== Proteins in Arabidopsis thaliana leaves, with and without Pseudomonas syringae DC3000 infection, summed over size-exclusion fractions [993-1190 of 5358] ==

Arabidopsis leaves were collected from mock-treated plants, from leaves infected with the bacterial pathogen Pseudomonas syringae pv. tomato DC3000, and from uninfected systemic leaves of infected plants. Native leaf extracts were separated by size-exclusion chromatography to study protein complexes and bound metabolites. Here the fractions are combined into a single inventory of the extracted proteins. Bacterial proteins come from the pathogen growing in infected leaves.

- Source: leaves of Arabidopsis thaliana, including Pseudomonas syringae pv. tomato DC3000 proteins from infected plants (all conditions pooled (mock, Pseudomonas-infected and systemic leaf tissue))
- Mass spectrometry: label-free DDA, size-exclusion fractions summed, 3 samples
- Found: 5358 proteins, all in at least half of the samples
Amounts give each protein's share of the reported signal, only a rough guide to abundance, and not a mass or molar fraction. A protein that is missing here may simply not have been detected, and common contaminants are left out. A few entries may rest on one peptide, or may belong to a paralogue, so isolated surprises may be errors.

993. VEP1 (3-oxo-Delta(4,5)-steroid 5-beta-reductase) | 0.012%
994. PP2AA2 (Serine/threonine-protein phosphatase 2A 65 kDa regulatory subunit A beta isoform) | 0.012%
995. EIF4A3 (Eukaryotic initiation factor 4A-III homolog) | 0.012%
996. RPL6C (Large ribosomal subunit protein eL6x) | 0.012%
997. F18E5.200 (AT4g21580/F18E5_200) | 0.012%
998. GLX2-2 (Hydroxyacylglutathione hydrolase cytoplasmic) | 0.012%
999. ERD7 (Protein EARLY-RESPONSIVE TO DEHYDRATION 7, chloroplastic) | 0.012%
1000. GSTU17 (Glutathione S-transferase U17) | 0.012%
1001. At2g40600 (Appr-1-p processing enzyme family protein) | 0.012%
1002. PSPTO_1255 (Amino acid ABC transporter, periplasmic amino acid-binding protein) from Pseudomonas syringae | 0.012%
1003. CRL2 (At2g33600) | 0.012%
1004. T19K24.17 (Molybdenum cofactor sulfurase family protein) | 0.012%
1005. CYP26-2 (Peptidyl-prolyl cis-trans isomerase CYP26-2, chloroplastic) | 0.012%
1006. At2g10940 (At2g10940/F15K19.1) | 0.012%
1007. MEE13.8 (P-loop containing nucleoside triphosphate hydrolases superfamily protein) | 0.012%
1008. MPK3 (Mitogen-activated protein kinase 3) | 0.012%
1009. APA1 (Aspartic proteinase A1) | 0.012%
1010. rpoB (DNA-directed RNA polymerase subunit beta) from Pseudomonas syringae | 0.012%
1011. SQD1 (UDP-sulfoquinovose synthase, chloroplastic) | 0.012%
1012. At1g35420 (Carboxymethylenebutenolidase homolog) | 0.012%
1013. RPL12B (Large ribosomal subunit protein uL11y) | 0.012%
1014. PDIL1-2 (Protein disulfide isomerase-like 1-2) | 0.012%
1015. OVA5 (Lysine--tRNA ligase, chloroplastic/mitochondrial) | 0.012%
1016. At2g21530 (At2g21530) | 0.012%
1017. At1g21440 (At1g21440) | 0.012%
1018. At4g35360 (At4g35360/F23E12_80) | 0.012%
1019. AIG2A (Protein AIG2 A) | 0.012%
1020. EMB3004 (Bifunctional 3-dehydroquinate dehydratase/shikimate dehydrogenase, chloroplastic) | 0.012%
1021. At4g33760 (Aspartate--tRNA ligase, chloroplastic/mitochondrial) | 0.012%
1022. OVA1 (Methionine--tRNA ligase, chloroplastic/mitochondrial) | 0.012%
1023. accD (Acetyl-coenzyme A carboxylase carboxyl transferase subunit beta, chloroplastic) | 0.012%
1024. At4g30310 (FGGY carbohydrate kinase domain-containing protein) | 0.012%
1025. CAO (Signal recognition particle 43 kDa protein, chloroplastic) | 0.012%
1026. At5g12950 (Proline-tRNA ligase (DUF1680)) | 0.012%
1027. IMPA2 (Importin subunit alpha-2) | 0.012%
1028. At4g01870 (TolB protein-like protein) | 0.012%
1029. UPP (Uracil phosphoribosyltransferase, chloroplastic) | 0.012%
1030. ASPG1 (Protein ASPARTIC PROTEASE IN GUARD CELL 1) | 0.012%
1031. FKFBP (6-phosphofructo-2-kinase/fructose-2,6-bisphosphatase) | 0.012%
1032. MQJ2.6 (Cinnamoyl-CoA reductase-like protein) | 0.012%
1033. GDPDL3 (Glycerophosphodiester phosphodiesterase GDPDL3) | 0.012%
1034. PDIL1-4 (Protein disulfide isomerase-like 1-4) | 0.012%
1035. aceE-2 (Pyruvate dehydrogenase E1 component) from Pseudomonas syringae | 0.012%
1036. At5g14910 (AT5g14910/F2G14_30) | 0.012%
1037. MSR4 (Peptide methionine sulfoxide reductase A4, chloroplastic) | 0.012%
1038. At1g76140 (Prolyl endopeptidase) | 0.012%
1039. GPX6 (Probable phospholipid hydroperoxide glutathione peroxidase 6, mitochondrial) | 0.012%
1040. At2g37500 (Arginine biosynthesis bifunctional protein ArgJ, chloroplastic) | 0.012%
1041. GSTT1 (Glutathione S-transferase T1) | 0.012%
1042. UGT89C1 (Flavonol 7-O-rhamnosyltransferase) | 0.012%
1043. NMT1 (Glycylpeptide N-tetradecanoyltransferase 1) | 0.012%
1044. APT3 (Adenine phosphoribosyltransferase 3) | 0.012%
1045. HOP1 (Hsp70-Hsp90 organizing protein 1) | 0.012%
1046. rplR (Large ribosomal subunit protein uL18) from Pseudomonas syringae | 0.012%
1047. SEH (soluble epoxide hydrolase) | 0.012%
1048. AARE (Acylamino-acid-releasing enzyme) | 0.012%
1049. CHLH (Magnesium-chelatase subunit ChlH, chloroplastic) | 0.012%
1050. VHA-H (V-type proton ATPase subunit H) | 0.011%
1051. SKS6 (SKU5-similar 6) | 0.011%
1052. SEC13A (Protein transport protein SEC13 homolog A) | 0.011%
1053. UBP13 (ubiquitinyl hydrolase 1) | 0.011%
1054. CPA (N-carbamoylputrescine amidase) | 0.011%
1055. VSP3 (Acid phosphatase-like protein) | 0.011%
1056. CP12-1 (Calvin cycle protein CP12-1, chloroplastic) | 0.011%
1057. GRF7 (14-3-3-like protein GF14 nu) | 0.011%
1058. WEB1 (Protein WEAK CHLOROPLAST MOVEMENT UNDER BLUE LIGHT 1) | 0.011%
1059. SSU1 (3-isopropylmalate dehydratase small subunit 1) | 0.011%
1060. RPL17B (Large ribosomal subunit protein uL22y) | 0.011%
1061. QS (Quinolinate synthase, chloroplastic) | 0.011%
1062. rpsE (Small ribosomal subunit protein uS5) from Pseudomonas syringae | 0.011%
1063. UGT74C1 (UDP-glycosyltransferase 74C1) | 0.011%
1064. CER2 (Protein ECERIFERUM 2) | 0.011%
1065. JAL34 (Jacalin-related lectin 34) | 0.011%
1066. P23-1 (Co-chaperone protein p23) | 0.011%
1067. PFK5 (ATP-dependent 6-phosphofructokinase 5, chloroplastic) | 0.011%
1068. At5g19440 (At5g19440) | 0.011%
1069. XTH6 (Probable xyloglucan endotransglucosylase/hydrolase protein 6) | 0.011%
1070. LGALDH (L-galactose dehydrogenase) | 0.011%
1071. At5g48960 (HAD-superfamily hydrolase, subfamily IG, 5'-nucleotidase) | 0.011%
1072. RH38 (DEAD-box ATP-dependent RNA helicase 38) | 0.011%
1073. ASNAP2 (Alpha-soluble NSF attachment protein 2) | 0.011%
1074. RPS24A (Small ribosomal subunit protein eS24z) | 0.011%
1075. dnaK (Chaperone protein DnaK) from Pseudomonas syringae | 0.011%
1076. EMB1241 (GrpE protein homolog) | 0.011%
1077. VDE1 (Violaxanthin de-epoxidase, chloroplastic) | 0.011%
1078. RPL35A (Large ribosomal subunit protein uL29z) | 0.011%
1079. SUFE1 (SufE-like protein 1, chloroplastic/mitochondrial) | 0.011%
1080. GGH2 (Gamma-glutamyl hydrolase 2) | 0.011%
1081. AKR4C10 (Aldo-keto reductase family 4 member C10) | 0.011%
1082. VHA-D (V-type proton ATPase subunit D) | 0.011%
1083. PAT (Bifunctional aspartate aminotransferase and glutamate/aspartate-prephenate aminotransferase) | 0.011%
1084. At4g36195 (Prolyl carboxypeptidase like protein) | 0.011%
1085. XIE (Myosin family protein with Dil domain-containing protein) | 0.011%
1086. PAP2 (Probable inactive purple acid phosphatase 2) | 0.011%
1087. PSB28 (Photosystem II reaction center PSB28 protein, chloroplastic) | 0.011%
1088. EIF(ISO)4E (Eukaryotic translation initiation factor isoform 4E) | 0.011%
1089. PSPTO_1304 (DUF2383 domain-containing protein) from Pseudomonas syringae | 0.011%
1090. SHM2 (Serine hydroxymethyltransferase 2, mitochondrial) | 0.011%
1091. PAT1 (Anthranilate phosphoribosyltransferase, chloroplastic) | 0.011%
1092. RPS19C (Small ribosomal subunit protein eS19x) | 0.01%
1093. FKBP18 (Peptidyl-prolyl cis-trans isomerase FKBP18, chloroplastic) | 0.01%
1094. HER2 (AT5g63620/MBK5_9) | 0.01%
1095. rpsH (Small ribosomal subunit protein uS8) from Pseudomonas syringae | 0.01%
1096. MJB24.14 (glucose-6-phosphate 1-epimerase) | 0.01%
1097. RPN9B (26S proteasome non-ATPase regulatory subunit 13 homolog B) | 0.01%
1098. RPL27AC (Large ribosomal subunit protein uL15x) | 0.01%
1099. MPK6 (Mitogen-activated protein kinase 6) | 0.01%
1100. sucA (2-oxoglutarate dehydrogenase E1 component) from Pseudomonas syringae | 0.01%
1101. PFK7 (ATP-dependent 6-phosphofructokinase 7) | 0.01%
1102. F24G16.250 (Nucleic acid-binding, OB-fold-like protein) | 0.01%
1103. PURA1 (Transcription factor Pur-alpha 1) | 0.01%
1104. CAD8 (Cinnamyl alcohol dehydrogenase 8) | 0.01%
1105. At3g01520 (Universal stress protein A-like protein) | 0.01%
1106. At2g26340 (DUF7880 domain-containing protein) | 0.01%
1107. At5g10460 (At5g10460) | 0.01%
1108. ARA1 (L-arabinokinase) | 0.01%
1109. LIR1 (Light-regulated protein 1, chloroplastic) | 0.01%
1110. RFNR2 (Ferredoxin--NADP reductase, root isozyme 2, chloroplastic) | 0.01%
1111. DAPF (Diaminopimelate epimerase, chloroplastic) | 0.01%
1112. JOX2 (Jasmonate-induced oxygenase 2) | 0.01%
1113. PAB2 (Polyadenylate-binding protein 2) | 0.01%
1114. At1g50380 (Prolyl endopeptidase) | 0.01%
1115. DRP1E (Phragmoplastin DRP1E) | 0.01%
1116. PAPP5 (Serine/threonine-protein phosphatase 5) | 0.01%
1117. CBSX2 (CBS domain-containing protein CBSX2, chloroplastic) | 0.01%
1118. At1g63660 (GMP synthase [glutamine-hydrolyzing]) | 0.01%
1119. At4g27450 (AT4g27450/F27G19_50) | 0.01%
1120. At2g31390 (Probable fructokinase-1) | 0.01%
1121. At5g17530 (phosphoglucomutase (alpha-D-glucose-1,6-bisphosphate-dependent)) | 0.01%
1122. ndk (Nucleoside diphosphate kinase) from Pseudomonas syringae | 0.01%
1123. At3g17940 (Aldose 1-epimerase) | 0.01%
1124. ACT3 (Actin-3) | 0.01%
1125. UROS (Uroporphyrinogen-III synthase, chloroplastic) | 0.01%
1126. At2g25830 (Probable transcriptional regulatory protein At2g25830) | 0.01%
1127. UGE1 (Bifunctional UDP-glucose 4-epimerase and UDP-xylose 4-epimerase 1) | 0.0099%
1128. RPL35AB (Large ribosomal subunit protein eL33z) | 0.0099%
1129. At1g52360 (Coatomer subunit beta') | 0.0099%
1130. FKBP13 (Peptidyl-prolyl cis-trans isomerase FKBP13, chloroplastic) | 0.0099%
1131. RPL27C (Large ribosomal subunit protein eL27x) | 0.0098%
1132. ILA (Protein ILITYHIA) | 0.0098%
1133. MP3 (Probable steroid-binding protein 3) | 0.0098%
1134. At4g29750 (CRS1 / YhbY (CRM) domain-containing protein) | 0.0098%
1135. At4g37550 (AT4G37550 protein) | 0.0098%
1136. HO1 (Heme oxygenase 1, chloroplastic) | 0.0098%
1137. At2g45300 (3-phosphoshikimate 1-carboxyvinyltransferase, chloroplastic) | 0.0098%
1138. DAPB1 (4-hydroxy-tetrahydrodipicolinate reductase 1, chloroplastic) | 0.0098%
1139. MPK4 (Mitogen-activated protein kinase 4) | 0.0098%
1140. PK (Pyridoxal kinase) | 0.0097%
1141. rplC (Large ribosomal subunit protein uL3) from Pseudomonas syringae | 0.0097%
1142. At5g11580 (AT5g11580/F15N18_170) | 0.0097%
1143. FAMT (Farnesoic acid carboxyl-O-methyltransferase) | 0.0097%
1144. At4g29670 (Thioredoxin-like 2-2, chloroplastic) | 0.0097%
1145. XTH7 (Probable xyloglucan endotransglucosylase/hydrolase protein 7) | 0.0097%
1146. lpdA (Dihydrolipoyl dehydrogenase) from Pseudomonas syringae | 0.0097%
1147. FER1 (Ferritin-1, chloroplastic) | 0.0097%
1148. At5g66090 (Cell wall integrity/stress response component) | 0.0097%
1149. rplO (Large ribosomal subunit protein uL15) from Pseudomonas syringae | 0.0096%
1150. At5g56260 (Putative 4-hydroxy-4-methyl-2-oxoglutarate aldolase 3) | 0.0096%
1151. At3g54440 (beta-galactosidase) | 0.0096%
1152. KAC2 (Kinesin like protein for actin based chloroplast movement 2) | 0.0096%
1153. CPFTSY (Cell division protein FtsY homolog, chloroplastic) | 0.0096%
1154. RPL10AB (Large ribosomal subunit protein uL1y) | 0.0096%
1155. At1g73110 (Ribulose bisphosphate carboxylase/oxygenase activase, chloroplastic) | 0.0096%
1156. GLX2-4 (Probable hydroxyacylglutathione hydrolase 2, chloroplastic) | 0.0096%
1157. At3g57890 (TBCC domain-containing protein 1) | 0.0095%
1158. DRP3B (Dynamin related protein) | 0.0095%
1159. CGLD11 (Expressed protein) | 0.0095%
1160. At3g60440 (Phosphoglycerate mutase family protein) | 0.0095%
1161. NDHV (DUF2996 family protein) | 0.0095%
1162. GRP3 (Glycine-rich protein 3) | 0.0095%
1163. PAI2 (N-(5'-phosphoribosyl)anthranilate isomerase 2, chloroplastic) | 0.0094%
1164. At1g07750 (At1g07750/F24B9_13) | 0.0094%
1165. PCS1 (Glutathione gamma-glutamylcysteinyltransferase 1) | 0.0094%
1166. SAP1 (Eukaryotic aspartyl protease family protein) | 0.0093%
1167. DRP2A (Dynamin-2A) | 0.0093%
1168. ATPC (ATP synthase subunit gamma, mitochondrial) | 0.0093%
1169. SS4 (Probable starch synthase 4, chloroplastic/amyloplastic) | 0.0092%
1170. rpsG (Small ribosomal subunit protein uS7) from Pseudomonas syringae | 0.0092%, seen in 2 of 3
1171. PMDH1 (Malate dehydrogenase 1, peroxisomal) | 0.0092%
1172. RPL22B (Large ribosomal subunit protein eL22z) | 0.0092%
1173. OVA4 (Tryptophan--tRNA ligase, chloroplastic/mitochondrial) | 0.0092%
1174. At5g13560 (At5g13560) | 0.0092%
1175. TRN1 (Transportin-1) | 0.0091%
1176. CHLD (Magnesium-chelatase subunit ChlD, chloroplastic) | 0.0091%
1177. At3g04600 (Tryptophan--tRNA ligase, cytoplasmic) | 0.0091%
1178. At5g53140 (Probable protein phosphatase 2C 76) | 0.0091%
1179. ARGAH1 (Arginase 1, mitochondrial) | 0.0091%
1180. GAL1 (Galactokinase) | 0.0091%
1181. VAC14 (Protein VAC14 homolog) | 0.0091%
1182. At2g35440 (Catalytic/ hydrolase) | 0.0091%
1183. COG7 (Conserved oligomeric Golgi complex subunit 7) | 0.009%
1184. At1g62640 (Beta-ketoacyl-[acyl-carrier-protein] synthase III, chloroplastic) | 0.009%
1185. SGT1B (Protein SGT1 homolog B) | 0.009%
1186. AKR4C8 (Aldo-keto reductase family 4 member C8) | 0.009%
1187. CAD1 (Probable cinnamyl alcohol dehydrogenase 1) | 0.009%
1188. RPL24B (Large ribosomal subunit protein eL24y) | 0.0089%
1189. LIP2 (Octanoyltransferase LIP2, mitochondrial) | 0.0089%
1190. RBP45C (Polyadenylate-binding protein RBP45C) | 0.0089%